# ycgL (Uncharacterized protein YcgL), Bacillus subtilis [P94389]

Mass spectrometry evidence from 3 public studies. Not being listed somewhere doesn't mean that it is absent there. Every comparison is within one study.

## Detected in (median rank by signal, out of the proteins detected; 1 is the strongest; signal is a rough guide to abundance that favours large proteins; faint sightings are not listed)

• pellicle biofilm | no. 870 of 2500 (1 study)
• cultured cells | no. 1200 of 1700 (1 study)

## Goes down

• 3% ethanol (60 min) vs untreated [Bacillus subtilis PY79 wild-type cells]: quantified only in WT untreated (n=3)
• 3% ethanol (60 min) vs untreated, in stressosome deletion strain [Bacillus subtilis PY79 cells with clean deletion of rsbRA-rsbS and all other stressosome components]: quantified only in Deletion untreated (n=3)
• 32 h vs 8 h of biofilm growth [pellicle biofilm of Bacillus subtilis NCIB 3610]: 2.3-fold (n=3)